Bos taurus Disintegrin and metalloproteinase domain-containing protein 10 (ADAM10)

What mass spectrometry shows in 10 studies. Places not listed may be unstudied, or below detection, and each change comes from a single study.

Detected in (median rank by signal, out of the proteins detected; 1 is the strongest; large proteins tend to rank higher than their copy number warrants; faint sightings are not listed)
- MDBK cells [no. 1400 of 3100 (1 study)]
- MDBK cells (Bos taurus with Caprine alphaherpesvirus 1) [no. 1600 of 3100 (1 study)]
- blastocyst [no. 1400 of 2300 (1 study)]
- myoblasts [no. 2300 of 4800 (1 study)]
- kidney [no. 2500 of 5200 (1 study)]
- submandibular gland [no. 2000 of 3100 (1 study)]
- anterior pituitary [no. 2400 of 3800 (1 study)]
- granulosa cells [no. 2600 of 4100 (1 study)]

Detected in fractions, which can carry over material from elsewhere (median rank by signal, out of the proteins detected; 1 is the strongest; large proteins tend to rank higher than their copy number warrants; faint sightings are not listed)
- seminal plasma, extracellular vesicles [no. 490 of 1800 (1 study)]
- uterine fluid, extracellular vesicles [no. 620 of 2100 (1 study)]
- rod outer segments, membranes [no. 730 of 2900 (1 study)]